NAT1 (N-terminal acetyltransferase A complex subunit NAT1) in Saccharomyces cerevisiae

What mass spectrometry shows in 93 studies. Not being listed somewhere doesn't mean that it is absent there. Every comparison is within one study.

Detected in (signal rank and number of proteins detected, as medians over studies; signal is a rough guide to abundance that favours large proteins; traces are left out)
* cultured cells  no. 650 of 3000 (83 studies, middle half 470 to 990)
* meiotic cells  no. 760 of 2600 (1 study)
* colonies  no. 1000 of 2500 (1 study)

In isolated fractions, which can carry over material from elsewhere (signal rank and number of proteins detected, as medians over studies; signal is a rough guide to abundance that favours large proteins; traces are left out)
* cultured cells, crude membranes  no. 96 of 3500 (1 study)
* cultured cells, polysome fraction F4  no. 100 of 810 (1 study)
* cultured cells, heavy polysome fraction F5  no. 110 of 680 (1 study)
* cultured cells, polysome fraction F3  no. 130 of 840 (1 study)
* cultured cells, polysome fraction F2 (disomes)  no. 160 of 920 (1 study)
* cultured cells, monosome fraction F1  no. 180 of 1000 (1 study)
* cultured cells, chromatin  no. 460 of 4300 (2 studies, 360 to 570)
* cultured cells, 78,000 g pellet  no. 380 of 2800 (1 study)
* cultured cells, insoluble fraction  no. 450 of 3000 (2 studies, 410 to 500)
* cultured cells, carbonate-washed membranes  no. 510 of 2900 (1 study)
* cultured cells, nucleus  no. 630 of 3400 (1 study)
* cultured cells, ribosomes  no. 480 of 1900 (1 study)
* cultured cells, soluble fraction  no. 590 of 2200 (2 studies, 520 to 660)
* cultured cells, 24,000 g pellet  no. 850 of 3400 (1 study)

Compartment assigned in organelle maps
* cytosol  yeast cells
* ribosome  yeast cells

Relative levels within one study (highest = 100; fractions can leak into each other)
* fractions of cultured cells: crude membranes 100, whole 60, carbonate-washed membranes 34, ER membranes, Rtn1 immunoisolation 17
* fractions of cultured cells: 78,000 g pellet 100, cytosol 43, 24,000 g pellet 42, 12,000 g pellet 25, down to 6,000 g pellet 16

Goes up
* 0.45 mM H2O2 (15 min) vs untreated, monosome fraction [sucrose gradient fractions of formaldehyde-crosslinked cytoplasmic extracts from Saccharomyces cerevisiae BY4741 cells]: 3.3× (n=4)
* 10 mM 3-AT (15 min) vs untreated, monosome fraction [sucrose gradient fractions of formaldehyde-crosslinked cytoplasmic extracts from Saccharomyces cerevisiae BY4741 cells]: 2.9× (n=4)

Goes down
* 42 °C for 30 min then recovery at 25 °C vs 25 °C [soluble fraction of Saccharomyces cerevisiae cultures]: 2.1× (n=3)
* NatA catalytic subunit (naa10) knockout vs wild type, both in synthetic complete medium at 30 °C [BY4741 yeast cells]: 4.5× (n=4)
* NatA knockout vs wild type, both grown on glycerol [BY4741 yeast cells]: 8× (n=3)

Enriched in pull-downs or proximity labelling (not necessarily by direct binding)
* eIF2A-TAP pull-down vs total lysate input [Saccharomyces cerevisiae eIF2A-TAP strain with catalytic-dead Xrn1 (D206A), grown in YPGlu medium]: 2.7× (n=6)
* Myc-tagged N-terminal deletion Stm1 pull-down vs control pull-down [anti-Myc pull-downs from Saccharomyces cerevisiae cells]: quantified only in Stm1 deltaN (n=3)

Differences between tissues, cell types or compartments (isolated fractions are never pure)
* pellet vs supernatant fraction, unstressed [high-speed sedimentation fractions of cross-linked lysate of Saccharomyces cerevisiae cells expressing Myc-tagged Tpk3]: 3.6× lower (n=3)
* Elo3-isolated ER membranes vs whole cell lysate [Saccharomyces cerevisiae cells expressing Elo3 bait grown in SCD complete medium]: 1.8× lower (n=3)
* Rtn1-isolated ER membranes vs whole cell lysate [Saccharomyces cerevisiae cells expressing Rtn1 bait grown in SCD complete medium]: 1.8× lower (n=3)